**NIF3-like protein 1 (NIF3L1), Sus scrofa**

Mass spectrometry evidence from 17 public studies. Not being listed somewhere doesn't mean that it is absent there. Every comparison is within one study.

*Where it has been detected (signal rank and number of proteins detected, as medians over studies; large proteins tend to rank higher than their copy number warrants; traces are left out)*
- fermented sausage (Sus scrofa with Lactococcus lactis): #660 of 1900 (1 study)
- skeletal muscle: #850 of 3000 (1 study)
- caudate nucleus: #1200 of 5100 (1 study)
- cerebral cortex: #1200 of 4600 (1 study)
- longissimus dorsi muscle: #1900 of 5100 (1 study)
- sperm: #1100 of 1700 (1 study)
- lung: #1900 of 4600 (1 study)
- sperm: #1200 of 1800 (1 study)
- heart: #1500 of 2400 (1 study)
- liver: #2400 of 5600 (1 study)
- kidney: #1900 of 3300 (1 study)
- pancreas: #2800 of 6500 (2 studies, 1900 to 3700)
- anterior pituitary cells: #3100 of 6400 (1 study)
- pancreatic ductal organoids: #3600 of 8300 (1 study)
- lung: #3100 of 6100 (1 study)
- heart left ventricle: #2500 of 3500 (1 study)
- endometrium: #3500 of 5100 (1 study)

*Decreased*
- 6 months vs 0 months old, small-body Lijiang pigs [longissimus dorsi muscle of small-body Lijiang pigs]: 1.5× (n=3)
- Duchenne muscular dystrophy model (DMD exon 52 deletion) vs wild type [skeletal muscle (tibialis cranialis) of 3.5-month-old pigs]: 1.5× (n=3)